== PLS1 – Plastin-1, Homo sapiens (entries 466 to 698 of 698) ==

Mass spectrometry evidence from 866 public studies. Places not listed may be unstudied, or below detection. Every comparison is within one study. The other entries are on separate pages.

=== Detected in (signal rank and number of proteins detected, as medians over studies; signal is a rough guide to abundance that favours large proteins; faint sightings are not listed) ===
- DKFZ-BT66 cells [rank 3600 of 5700 (1 study)]
- RCC4 cells [rank 3800 of 6300 (1 study)]
- Ewing sarcoma cells [rank 4100 of 7300 (1 study)]
- LNCaP cells [rank 3900 of 6500 (4 studies, 2600 to 4700)]
- mesenchymal stem cells [rank 4300 of 7500 (1 study)]
- skin organoid epidermis [rank 4200 of 7100 (1 study)]
- MD55A3 cells [rank 4500 of 7700 (1 study)]
- NB4 cells [rank 4000 of 6000 (1 study)]
- mobilized peripheral blood CD34+ cells [rank 4700 of 8300 (1 study)]
- pluripotent stem cells [rank 3900 of 5600 (1 study)]
- 1BR3-hTERT cells [rank 4500 of 7400 (1 study)]
- N/TERT-1 keratinocytes [rank 4300 of 6900 (1 study)]
- breast [rank 4000 of 5900 (1 study)]
- A-498 cells [rank 4500 of 7400 (1 study)]
- Mast97 cells [rank 4900 of 8700 (1 study)]
- LP-1 cells [rank 4900 of 8100 (1 study)]
- foreskin fibroblasts [rank 4700 of 7200 (1 study)]
- MAST109 cells [rank 5200 of 8700 (1 study)]
- OV231 cells [rank 4900 of 7200 (1 study)]
- prefrontal cortex [rank 5500 of 8500 (1 study)]
- lentoid bodies [rank 5900 of 8700 (1 study)]

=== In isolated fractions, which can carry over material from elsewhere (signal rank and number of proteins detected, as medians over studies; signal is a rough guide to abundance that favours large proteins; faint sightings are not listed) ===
- DiFi cells, supermeres [rank 90 of 1100 (2 studies, 89 to 90)]
- nasal epithelial cells, mucus [rank 180 of 4000 (1 study)]
- pancreatic cancer stem cells, culture medium [rank 120 of 1400 (1 study)]
- bronchial epithelial cells, mucus [rank 220 of 4000 (1 study)]
- pancreatic cancer cells, culture medium [rank 140 of 1300 (1 study)]
- LS1034 cells, culture medium [rank 340 of 5700 (1 study)]
- DOK cells, migrasomes [rank 260 of 2300 (1 study)]
- NCCIT cells, membranes [rank 390 of 3400 (1 study)]
- pancreatic cancer cell lines, cell surface [rank 470 of 3600 (1 study)]
- A549 cells, early endosomes (Homo sapiens with Influenza A virus) [rank 690 of 7400 (1 study)]
- urine, extracellular vesicles [rank 300 of 1300 (2 studies, 210 to 390)]
- SUIT-2 cells, culture medium [rank 360 of 1900 (1 study)]
- PANC-1 cells, culture medium [rank 480 of 2800 (1 study)]
- pancreatic cancer cell lines, nucleus [rank 490 of 2800 (1 study)]
- hippocampus, lysis buffer extract [rank 670 of 4300 (1 study)]
- DiFi cells, extracellular nanoparticles [rank 370 of 1300 (1 study)]
- MCF7 cells, membrane and organelle fraction [rank 460 of 1800 (1 study)]
- HAP1 cells, nucleus [rank 500 of 2100 (1 study)]
- LoVo cells, culture medium [rank 520 of 2100 (1 study)]
- Caco-2 cells, membranes [rank 600 of 2600 (1 study)]
- HT-29 cells, extracellular vesicles [rank 560 of 2300 (1 study)]
- COLO 205 cells, extracellular vesicles [rank 540 of 2100 (1 study)]
- PANC-1 cells, extracellular vesicles [rank 620 of 2500 (1 study)]
- MDA-MB-231 cells, sheddome supernatant [rank 570 of 2100 (1 study)]
- Jurkat cells, extracellular vesicles [rank 870 of 4600 (1 study)]
- COLO 205 cells, culture medium [rank 610 of 2200 (1 study)]
- HCT116 cells, cytoplasm [rank 690 of 2700 (1 study)]
- HT-29 cells, culture medium [rank 620 of 2200 (1 study)]
- pancreatic cancer cell lines, culture medium [rank 720 of 2900 (2 studies, 430 to 1000)]
- HCT116 cells, nucleus [rank 790 of 3500 (2 studies, 210 to 1400)]
- amniotic fluid, extracellular vesicles [rank 780 of 3400 (1 study)]
- HCT116 cells, membranes [rank 840 of 3800 (1 study)]
- KM12L4a cells, culture medium [rank 730 of 2700 (1 study)]
- MDA-MB-231 cells, culture medium [rank 860 of 3000 (1 study)]
- Expi293F cells, extracellular vesicles [rank 850 of 2900 (1 study)]
- colorectal cancer organoids, culture medium [rank 1000 of 3700 (1 study)]
- colorectal cancer cell lines, culture medium [rank 1100 of 4100 (1 study)]
- HEK293F cells, cytoplasm [rank 1500 of 5700 (1 study)]
- HBEC34-KT cells, culture medium [rank 1500 of 5000 (1 study)]
- A549 cells, late endosomes (Homo sapiens with Influenza A virus) [rank 1800 of 7200 (1 study)]

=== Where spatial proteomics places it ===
- cytosol [U2OS cells, HEK293 cells, A549 cells]

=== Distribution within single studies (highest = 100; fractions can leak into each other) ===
- large intestine cancer cell lines 100, stomach cancer cell lines 70, endometrium cancer cell lines 59, biliary tract cancer cell lines 59, down to skin cancer cell lines 18
- PC-3 cells 100, ABC-1 cells 37, RERF-LC-KJ cells 33
- HCC1954 cells 100, HCC70 cells 99, HCC1937 cells 96, MCF7 cells 72, down to HCC1569 cells 41
- T47D cells 100, HCC1419 cells 79, BT-20 cells 75, HCC1143 cells 69, down to MDA-MB-157 cells 30
- induced pluripotent stem cells 100, embryoid bodies 47, foreskin fibroblasts 24
- HT-29 cells 100, RKO cells 43, induced pluripotent stem cells 25
- embryonic stem cells 100, embryoid bodies 79, foreskin fibroblasts 36
- embryoid bodies 100, embryonic stem cells 68, foreskin fibroblasts 28
- Caki-2 cells 100, ACHN cells 68, Caki-1 cells 40, A-498 cells 23
- HEL92.1.7 cells 100, PL-21 cells 89, SKM-1 cells 42, SET-2 cells 34, down to ME-1 cells 1
- SK-MEL-3 cells 100, A375 cells 66, SH-4 cells 62, SK-MEL-1 cells 53, down to RPMI-7951 cells 10
- KARPAS-45 cells 100, A3 cells 79, PF-382 cells 73, RPMI-8402 cells 71, down to COG-LL-402h cells 11
- Caco-2 cells membranes 100, PNT2 cells membranes 15
- NUGC cells 100, MKN cells 24, HFE cells 1
- CAL-33 cells 100, HEK293T cells 76, Jurkat cells 68, SK-N-AS cells 31
- HCT116 cells 100, HEK293T cells 63, RPE1 cells 41, U2OS cells 41
- PLC/PRF/5 cells 100, HuH-1 cells 96, HLE cells 59, Hep3B cells 53, down to SNU-182 cells 7
- A431 cells 100, NCI-H2030 cells 57, MCF7 cells 52, NCI-H1975 cells 51, down to SK-MEL-2 cells 16
- AsPC-1 cells 100, HPAC cells 55, Panc 10.05 cells 46, SW1990 cells 40, down to MIA PaCa-2 cells 6
- PLC/PRF/5 cells 100, HuH-1 cells 97, HLE cells 59, PH5CM-LTb1 cells 58, down to SNU-182 cells 7
- JHOC-5 cells 100, IGROV1 cells 73, CaOV3 cells 51, NIH:OVCAR-3 cells 49, down to OVSAHO cells 12
- terminal ileum 100, distal colon 24, proximal colon 22

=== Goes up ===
- primary B cells isolated from human peripheral blood and cultured; EBV infection (4 days) vs uninfected: 2.3-fold (n=3)
- primary B cells isolated from human peripheral blood and cultured; EBV infection (7 days) vs uninfected: 2.8-fold (n=3)
- primary B cells isolated from human peripheral blood and cultured; EBV infection (14 days) vs uninfected: 3-fold (n=3)
- chromatin fraction of human BLaER1 cells; 24 h after induction vs uninduced, both DMSO vehicle: 2.4-fold (n=3)
- high-abundance-protein-depleted serum from adult humans; COVID-19 patients vs healthy controls: 1.8-fold (n=7)
- human BT-549 breast cancer cells vs human MCF-10A breast epithelial cells; BT-549 triple-negative breast cancer cells vs non-tumorigenic MCF-10A cells: 3.4-fold (n=9)
- human Calu-3 cells; SARS-CoV-2 infection (24 h) vs mock: 1.9-fold (n=3)
- differentiated epithelial cells of human colon organoids grown in vitro vs stem cells of human colon organoids grown in vitro; differentiated cells vs stem cells: 2.2-fold (n=3)
- goblet cells of human colon organoids grown in vitro vs stem cells of human colon organoids grown in vitro; goblet cells vs stem cells: 1.5-fold (n=3)
- embryoid bodies differentiated from human HS980 embryonic stem cells vs human HS980 embryonic stem cells; embryoid body differentiation vs undifferentiated stem cells: 1.4-fold (n=3)
- FACS-sorted erythroid cells from in vitro differentiation of human CD34+ hematopoietic stem and progenitor cells; polychromatophilic stage vs late basophilic stage: 2.8-fold (n=4)
- esophageal biopsies from humans; Barrett's esophagus vs normal esophagus: 2.7-fold (n=5)
- microdissected parenchymal regions of pancreas from pancreatic ductal adenocarcinoma patients; neoplastic parenchyma vs histologically healthy acinar parenchyma: 4.1-fold (n=9)
- patient-derived GNS166 glioma stem cells; 5 µM DDI199 (48 h) vs untreated: 2.8-fold (n=3)
- patient-derived GNS166 glioma stem cells cultured as adherent neural stem cell cultures; 5 µM FRB44 vs untreated: 2.1-fold (n=4)
- patient-derived GNS166 glioma stem cells cultured as adherent neural stem cell cultures; 5 µM FRB56 vs untreated: 2-fold (n=4)
- human HCT116 colorectal cancer cells; BRG1 knockout after 8 months vs early time point: 2-fold (n=2)
- hepatic progenitor cells (day 9 of differentiation) derived from human embryonic stem cells; HNF4A DNA-binding domain deletion vs wild type, at day 9: 3.6-fold (n=4)
- immature hepatocytes (day 16 of differentiation) derived from human embryonic stem cells; HNF4A DNA-binding domain deletion vs wild type, at day 16: quantified only in Day 16 DBD mutant (n=4)
- human HL-60 clone 15 cells; sodium butyrate (0.5 mM, 5 days) vs undifferentiated: 1.6-fold (n=4)
- human HL-60 clone 15 cells; sodium butyrate plus IL-5 (5 days) vs undifferentiated: 1.8-fold (n=4)
- human induced pluripotent stem cells 201B7 vs human dermal fibroblasts HDF1388 in culture; iPSC 201B7 vs parental dermal fibroblasts: quantified only in iPSC (n=3)
- human jejunal enteroids derived from adult stem cells; basal-out suspension culture vs Matrigel culture, both in differentiation medium for 6 days: 2.6-fold (n=4)
- human jejunal enteroids derived from adult stem cells; apical-out suspension culture vs Matrigel culture, both in differentiation medium for 6 days: 6.2-fold (n=4)
- human K029A melanoma cells; chronic BRAF-inhibitor resistant vs parental, both DMSO-treated: 1.3-fold (n=3)
- formalin-fixed paraffin-embedded non-small cell lung cancer tissue; lung adenocarcinoma vs squamous cell carcinoma: 3.2-fold (n=14)
- human MDA-MB-231 breast cancer cells vs human MCF-10A breast epithelial cells; MDA-MB-231 triple-negative breast cancer cells vs non-tumorigenic MCF-10A cells: 2-fold (n=9)
- human MDA-MB-231 triple-negative breast cancer cells; radioresistant vs parental (radiosensitive): 2.2-fold (n=3)
- monocyte-derived myeloid cells from healthy human blood donors; CAF-induced MDSC vs immature dendritic cells: quantified only in CAF-induced MDSC (n=3)
- formalin-fixed paraffin-embedded pancreas tissue from people; pancreatic ductal adenocarcinoma vs normal: 3.1-fold (n=9)
- pancreatic cells differentiated in vitro from human embryonic stem cell line HUES8; day 59 duct-like organoids vs day 13 pancreatic progenitors: 2.9-fold (n=3)
- human PC3 prostate cancer cells vs human RWPE-1 benign prostate epithelial cells; PC3 prostate cancer cells vs benign RWPE-1 cells, both in MEM: 2.1-fold (n=3)
- single human PC3 prostate cancer cells; cisplatin-induced drug-resistant cells vs parental: 4.1-fold (n=72)
- laser-microdissected cells from formalin-fixed prostate tissue of a patient with signet ring cell carcinoma; signet ring carcinoma cells vs non-cancerous epithelial cells: 2.6-fold (n=3)
- human RPE1 cells arrested in G1 with palbociclib; palbociclib alone (enlarged) vs palbociclib plus Torin1 for 6 days: 1.5-fold (n=3)
- human RPE1 cells arrested in G1 with palbociclib; enlarged cells vs contact-inhibited cells, both in palbociclib for 6 days: 1.4-fold (n=3)
- sputum of adults and adolescents; primary ciliary dyskinesia vs cystic fibrosis before therapy: 1.8-fold (n=29)
- human SW620 colorectal adenocarcinoma cells vs human SW480 colorectal adenocarcinoma cells; SW620 vs SW480 cells: 1.4-fold (n=3)
- human naive pluripotent stem cells differentiated in 2D culture toward trophectoderm; 2% DMSO vs N2B27 medium without DMSO: 1.6-fold
- chromatin fraction of human U2OS cells; H2O2 (20 min) vs untreated: 3.1-fold (n=4)
- chromatin fraction of human U2OS cells; H2O2 (60 min) vs untreated: 5.5-fold (n=4)

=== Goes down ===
- extracellular vesicles isolated from human amniotic fluid; term vs second trimester gestation: 2.2-fold (n=6)
- human C3A hepatocellular carcinoma cells; 3D culture vs 2D culture: 1.6-fold (n=3)
- extracellular vesicles isolated from the interstitium of human colon tissue; colon tumour vs non-tumour mucosa: 2.3-fold (n=10)
- colorectal adenocarcinoma tissue of colorectal cancer patients vs colonic mucosa of colorectal cancer patients; colorectal adenocarcinoma vs matched benign colonic mucosa: 2.2-fold (n=15)
- 10-week cortical organoids differentiated from human induced pluripotent stem cells vs human induced pluripotent stem cells (UCLiOO017-A-1 line); cortical organoids (IDMA medium) vs undifferentiated iPSCs: quantified only in iPSC (n=3)
- 10-week cortical organoids differentiated from human induced pluripotent stem cells vs human induced pluripotent stem cells (UCLiOO017-A-1 line); cortical organoids (BrainPhys medium) vs undifferentiated iPSCs: 7.3-fold (n=3)
- embryoid bodies differentiated from human hi12 iPSCs vs human hi12 induced pluripotent stem cells; embryoid bodies vs iPSCs: 2.1-fold (n=3)
- laser-microdissected epithelial cells from human fallopian tube lesions and high-grade serous carcinoma; STIL vs FOXJ1-negative epithelium: 1.7-fold (n=8)
- human HCCLM3 hepatocellular carcinoma cells; TGFB1 (10 ng/mL, 48 h) vs untreated: 2-fold (n=3)
- human Flp-In T-REx HEK293 cells inducibly expressing V5-FLAG-tagged GCase or empty vector; E326K GCase overexpression vs empty vector: 1.4-fold (n=2)
- human HEK293 wild-type cells; hypoxia (1% O2, 1 week) vs normoxia (21% O2): 1.6-fold (n=3)
- human HEK293T cells; cysteine-free medium vs complete medium (24 h): 1.6-fold (n=4)
- human HMC3 microglial cells; Torin2 (24 h) vs DMSO: 1.7-fold (n=3)
- human HT-1080 fibrosarcoma cells; RSL3 vs vehicle (DMSO): 1.3-fold (n=3)
- human Huh7 hepatoma cells; MERS-CoV infection (24 h) vs mock: 1.4-fold (n=3)
- ileal biopsies from patients with Crohn's disease; ulcer edge vs paired non-involved tissue: 1.7-fold (n=8)
- NP-40-soluble fraction of human IMR90 lung fibroblasts; replicative senescent vs proliferative, both ATP-supplemented: 1.8-fold (n=4)
- total lysate of human IMR90 lung fibroblasts; replicative senescent vs proliferative: 2-fold (n=4)
- proliferative early-passage human IMR90 lung fibroblasts; Inflachromene (5 days) vs untreated: 2.7-fold (n=3)
- proliferative early-passage human IMR90 lung fibroblasts; serum starvation (0.01% FBS, 1 day) vs complete medium: 1.7-fold (n=3)
- human hiPSC-derived Ngn2-induced neurons vs human hiPSCs; Ngn2-induced neurons (18 days) vs hiPSCs: 18-fold (n=2)
- H9 human embryonic stem cells differentiating into induced neurons by NGN2 induction; day 4 vs day 0 of neuronal differentiation: 1.9-fold (n=2)
- H9 human embryonic stem cells differentiating into induced neurons by NGN2 induction; day 6 vs day 0 of neuronal differentiation: 2.9-fold (n=2)
- H9 human embryonic stem cells differentiating into induced neurons by NGN2 induction; day 8 vs day 0 of neuronal differentiation: 3.3-fold (n=2)
- H9 human embryonic stem cells differentiating into induced neurons by NGN2 induction; day 10 vs day 0 of neuronal differentiation: 3.4-fold (n=2)
- H9 human embryonic stem cells differentiating into induced neurons by NGN2 induction; day 12 vs day 0 of neuronal differentiation: 3.5-fold (n=2)
- human iPSC-derived cells carrying doxycycline-inducible NGN2, cultured feeder-free; day 7 of neuronal induction vs undifferentiated iPSCs: 8.7-fold (n=3)
- human iPSC-derived cells carrying doxycycline-inducible NGN2, cultured feeder-free; day 14 of neuronal induction vs undifferentiated iPSCs: 10-fold (n=3)
- laser-microdissected inner epidermis (excluding stratum corneum) of human skin biopsies; lesional vs non-lesional skin of psoriasis patients: 2.1-fold (n=8)
- human iPSC-derived cardiomyocytes; day 60 vs day 5 of maturation, wild type: 6.8-fold (n=3)
- human iPSC-derived cardiomyocytes; day 60 vs day 5 of maturation, cTnC D65A mutant: 3.4-fold (n=3)
- human iPSC-derived endothelial cells vs human induced pluripotent stem cells; iPSC-derived endothelial cells (day 21) vs undifferentiated iPSCs: 3.2-fold (n=3)
- human KOLF2.1J iPSCs differentiated into neurons in culture; day 3 of neuronal differentiation vs undifferentiated iPSCs: 3.2-fold (n=5)
- human KOLF2.1J iPSCs differentiated into neurons in culture; day 7 of neuronal differentiation vs undifferentiated iPSCs: 19-fold (n=5)
- human KOLF2.1J iPSCs differentiated into neurons in culture; day 14 of neuronal differentiation vs undifferentiated iPSCs: quantified only in day 0 (n=5)
- human KOLF2.1J iPSCs differentiated into neurons in culture; day 21 of neuronal differentiation vs undifferentiated iPSCs: quantified only in day 0 (n=5)
- human KOLF2.1J iPSCs differentiated into neurons in culture; day 28 of neuronal differentiation vs undifferentiated iPSCs: quantified only in day 0 (n=5)
- human NGN3-inducible iPSC-derived neurons (NGN3m line) differentiated in culture; day 3 vs day 0 of doxycycline-induced NGN3 differentiation: 2.7-fold (n=3)
- human NGN3-inducible iPSC-derived neurons (NGN3m line) differentiated in culture; day 5 vs day 0 of doxycycline-induced NGN3 differentiation: quantified only in Day 0 (n=3)
- human NGN3-inducible iPSC-derived neurons (NGN3m line) differentiated in culture; day 5 vs day 3 of doxycycline-induced NGN3 differentiation: quantified only in Day 3 (n=3)
- human Ff-I01 iPSCs differentiated into hepatocyte-like cells in 2D culture; day 7 of differentiation vs day 0 iPSCs: 2.2-fold (n=3)
- human Ff-I01 iPSCs differentiated into hepatocyte-like cells in 2D culture; day 11 of differentiation vs day 0 iPSCs: 1.8-fold (n=3)
- human Ff-I01 iPSCs differentiated into hepatocyte-like cells in 2D culture; day 17 of differentiation vs day 0 iPSCs: 2.3-fold (n=2)
- human Ff-I01 iPSCs differentiated into hepatocyte-like cells in 2D culture; day 21 of differentiation vs day 0 iPSCs: 2.3-fold (n=3)
- fresh-frozen tumour tissue from patients with liver or bile duct cancers; hepatocellular carcinoma vs intrahepatic cholangiocarcinoma on normal liver: 1.8-fold (n=6)
- human LNCaP prostate cancer cells vs human RWPE-1 benign prostate epithelial cells; LNCaP prostate cancer cells vs benign RWPE-1 cells, both in MEM: 1.7-fold (n=3)
- airway cells laser-microdissected from human lung tissue sections; fibrotic uninvolved airways vs non-fibrotic control airways: 2.1-fold (n=6)
- airway cells laser-microdissected from human lung tissue sections; fibrotic honeycomb airways vs non-fibrotic control airways: 1.9-fold (n=6)
- early-stage non-small cell lung cancer tumours; squamous cell carcinoma vs adenocarcinoma: 1.7-fold (n=32)
- primary non-small cell lung tumours from patients; squamous cell carcinoma vs adenocarcinoma: 2.5-fold (n=24)
- human MCF10A cells; TGF-β1 (10 days) vs untreated: 2-fold (n=2)
- human MCF7 breast cancer cells; STARD7 shRNA knockdown vs control shRNA: 1.6-fold (n=3)
- human MDA-MB-231 breast cancer cells; PLXNB2 siRNA knockdown vs control siRNA, both as clusters: 1.6-fold (n=3)
- human MDA-MB-231 breast cancer cells; palbociclib (7 days) vs DMSO, in serum-containing medium: 1.7-fold (n=2)
- human MDA-MB-231 breast cancer cells; palbociclib (7 days) vs DMSO, serum-free medium for the last 24 h: 1.6-fold (n=3)
- human MEL202 uveal melanoma cells with SF3B1 R625G mutation; talazoparib (50 nM, 48 h) vs DMSO: 1.3-fold (n=3)
- human NCI-H1975 lung carcinoma cells; TGF-beta (24 h) vs unstimulated: 1.7-fold (n=3)
- 3D neural stem cell spheroids derived from human SBAD2 iPSCs by neural induction vs human SBAD2 induced pluripotent stem cells; day 21 neural stem cells vs day 0 iPSCs: quantified only in hiPSC D0 (n=5)
- human OCI-Ly8 diffuse large B cell lymphoma cells; DOT1L inhibitor vs DMSO: 1.6-fold (n=4)
- human OMM2.5 uveal melanoma cells expressing Cas9 with a doxycycline-inducible CDS2 sgRNA; doxycycline-induced CDS2 knockout vs DMSO vehicle: 1.4-fold (n=3)
- human ReNcell neural stem cells differentiated into neurons; day 3 vs day 0 of neuronal induction, 2D culture: 2-fold (n=2)
- human ReNcell neural stem cells differentiated into neurons; day 8 vs day 0 of neuronal induction, 2D culture: 2.8-fold (n=2)
- human ReNcell neural stem cells differentiated into neurons; day 18 vs day 0 of neuronal induction, 2D culture: 2.9-fold (n=2)
- human ReNcell neural stem cells differentiated into neurons; day 3 vs day 0 of neuronal induction, 3D culture: 1.9-fold (n=2); this study has 2 more such comparisons
- human SEM B-cell acute lymphoblastic leukemia cells carrying an auxin-inducible degron on CTCF; CTCF degradation by IAA (48 h) vs untreated: 1.4-fold (n=3)
- in vitro differentiated human SGBS adipocytes; 10 µM TBBPS vs DMSO (8 days): 1.5-fold (n=4)
- in vitro differentiated human SGBS adipocytes; 10 µM TCBPS vs DMSO (8 days): 1.7-fold (n=4)
- human SH-SY5Y neuroblastoma cells; differentiated vs undifferentiated, wild type: 4.7-fold (n=3)
- human SH-SY5Y neuroblastoma cells; FT671 vs DMSO, undifferentiated: 2.1-fold (n=3)
- human pluripotent stem cells differentiating into cerebral organoids; 4 days vs 0 min of differentiation: 1.7-fold (n=4)
- human pluripotent stem cells differentiating into cerebral organoids; 8 days vs 0 min of differentiation: 2-fold (n=4)
- human SW620 colorectal cancer cells; oxaliplatin vs untreated, both with scramble siRNA: 11-fold (n=3)
- in vitro stimulated primary human T cells; chronic vs acute stimulation at day 6: 1.7-fold (n=3)

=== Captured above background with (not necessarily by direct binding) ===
- BioID streptavidin pull-downs from human HEK293T cells; TRMT112-BirA* pull-down vs BirA* alone: 4.4-fold (n=5)
- BioID streptavidin pull-downs from human HEK293T cells; TRMT112-BirA* pull-down vs eGFP-BirA*: 3.6-fold (n=5)
- StcE E447D mucin pull-downs from human K562 leukemia cell lysate vs human K562 leukemia cell lysate; StcE E447D pull-down vs unenriched lysate: 8.9-fold (n=3)
- streptavidin pull-downs from a human pancreatic cell line (KP4, Suit-2 or h6c7) expressing BirA* constructs; BirA*-KRasG12V pull-down vs BirA* alone, cells on plastic dishes: 2.2-fold (n=3)

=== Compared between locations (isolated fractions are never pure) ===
- Homo sapiens A549 cells; late vs early endosomes, infected without amphotericin B: 3-fold lower (n=3)
- Homo sapiens; cancer-associated fibroblasts vs cancer cell lines: 21-fold lower (n=3)
- Homo sapiens CD4+ T cells; nucleus vs cytosol, resting cells: 6.8-fold lower (n=3)
- Homo sapiens CD4+ T cells; membrane/organelle fraction vs cytosol, resting cells: 3.8-fold lower (n=3)
- conditioned medium of human DiFi colorectal cancer cells; exomeres vs extracellular vesicle pellet, 2D culture: 3.1-fold higher (n=3)
- conditioned medium of human DiFi colorectal cancer cells; supermeres vs extracellular vesicle pellet, 2D culture: 6.7-fold higher (n=3)
- laser-microdissected epithelial cells from human fallopian tube lesions and high-grade serous carcinoma; FOXJ1-positive vs FOXJ1-negative epithelium: 1.5-fold higher (n=25)
- Homo sapiens; fibroblasts vs iPSCs: 4.1-fold lower (n=3)
- Homo sapiens; foreskin fibroblasts vs H9 embryonic stem cells: 2.7-fold lower (n=3)
- Homo sapiens; foreskin fibroblasts vs HS980 embryonic stem cells: 2.4-fold lower (n=3)
- Homo sapiens; immortalized HCMEC/D3 cells vs primary HBMVEC: 7.5-fold higher (n=3)
- Homo sapiens HEK293F cells; nuclear fraction vs cytoplasmic fraction: 1.8-fold lower (n=4)
- human HEK293T cells expressing cleavable epitope-tagged REEP5; microsomes vs cell lysate: 1.4-fold lower (n=3)
- Homo sapiens; hepatic stellate cells vs hepatocytes: quantified only in Hepatocytes (n=3)
- Homo sapiens; HepG2 cells vs PH5CH hepatocytes: 2.1-fold lower (n=3)
- Homo sapiens; HT-29 cells vs iPSCs: 3.9-fold higher (n=3)
- Homo sapiens; HUVECs vs iPSCs: 4.2-fold lower (n=3)
- Homo sapiens; KURAMOCHI vs OVSAHO cells: 2-fold higher (n=6)
- Homo sapiens; KURAMOCHI vs NIHOVCAR3 cells: 1.8-fold lower (n=6)
- Homo sapiens; KURAMOCHI vs CAOV3 cells: 1.9-fold lower (n=6)
- Homo sapiens; liver sinusoidal endothelial cells vs hepatocytes: quantified only in Hepatocytes (n=3)
- extracellular vesicles from human MDA-MB-231 breast cancer cells; MoVes vs small EVs: 4.3-fold higher (n=3)
- Homo sapiens; ductal organoids vs exocrine tissue: 11-fold higher (n=2)
- Homo sapiens; stroma vs tumor epithelium: 6-fold lower (n=15)
- Homo sapiens; RKO cells vs iPSCs: 1.7-fold higher (n=3)
- human SW480 colorectal cancer cells; small extracellular vesicles vs cell lysate: 4.1-fold higher (n=3)
- human SW480 colorectal cancer cells; large extracellular vesicles vs cell lysate: 3.9-fold higher (n=3)
- human SW480 colorectal cancer cells; small membrane-bound remnants vs cell lysate: 1.8-fold higher (n=3)
- human SW620 colorectal cancer cells; small extracellular vesicles vs cell lysate: 8.1-fold higher (n=3)
- human SW620 colorectal cancer cells; large extracellular vesicles vs cell lysate: 14-fold higher (n=3)
- human SW620 colorectal cancer cells; small membrane-bound remnants vs cell lysate: 4.3-fold higher (n=3)